# DOX1 Alpha-dioxygenase 1 in Arabidopsis thaliana

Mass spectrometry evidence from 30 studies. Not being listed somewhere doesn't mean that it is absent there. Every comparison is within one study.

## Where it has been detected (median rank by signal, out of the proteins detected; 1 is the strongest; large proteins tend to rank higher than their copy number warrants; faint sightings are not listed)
- root — #68 of 4800 (7 studies, 27 to 340)
- seedling — #810 of 4800 (14 studies, middle half 580 to 1400)
- whole plant — #840 of 4600 (3 studies, 680 to 1000)
- seed — #1800 of 7800 (1 study)
- dry seed — #1400 of 2800 (1 study)
- shoot — #2100 of 6000 (3 studies, 260 to 2200)

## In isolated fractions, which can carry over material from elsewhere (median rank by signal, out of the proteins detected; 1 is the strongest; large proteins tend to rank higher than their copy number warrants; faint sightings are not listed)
- leaf, lipid droplets — #9 of 140 (1 study)
- cotyledon, soluble fraction — #260 of 1800 (1 study)
- root, plasma membrane — #500 of 4800 (1 study)
- seed, polysomes — #1200 of 5300 (1 study)

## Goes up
- heterozygous uS10c deletion vs wild type, in 3-day-old Arabidopsis thaliana seedlings: 1.9x (n=3)
- var1-1 mutant vs wild type, under cold stress at 12 °C, in whole Arabidopsis thaliana plants: 18x (n=3)
- proUBQ10::sfGFP-MfnG (OMY-producing) vs wild type, in shoots of 14-day-old Arabidopsis thaliana seedlings grown on MS Gelzan plates: 2.5x (n=3)
- carbon starvation vs control with carbon, in Arabidopsis thaliana Col-0 plants: 1.8x (n=4)
- nitrogen starvation vs control with nitrogen, in Arabidopsis thaliana Col-0 plants: 2.2x (n=4)
- carbon starvation vs control with carbon, in atg5 knockout, in Arabidopsis thaliana plants: 2.3x (n=4)
- nitrogen starvation vs control with nitrogen, in atg5 knockout, in Arabidopsis thaliana plants: 2.7x (n=4); this study has 4 more such comparisons

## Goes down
- 10 mM KNO3 vs 1 mM KNO3, in nlp7 mutant, in roots of 11-day-old Arabidopsis thaliana seedlings: 1.8x (n=4)
- 10 mM KNO3 vs 1 mM KNO3, in anac mutant, in roots of 11-day-old Arabidopsis thaliana seedlings: 2x (n=3)
- imbibed (48 h) vs after-ripened seeds, monosomal fraction, in seeds of Arabidopsis thaliana accession Col-0: 3.8x (n=3)
- imbibed (48 h) vs after-ripened seeds, monosomal fraction, in seeds of Arabidopsis thaliana accession Cvi-0: 2.7x (n=3)

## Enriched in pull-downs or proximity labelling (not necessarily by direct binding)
- PNET1-TurboID pull-down vs wild type, in streptavidin pull-downs of biotinylated proteins from 4-day-old Arabidopsis thaliana seedlings: quantified only in PNET1-TurboID (n=2)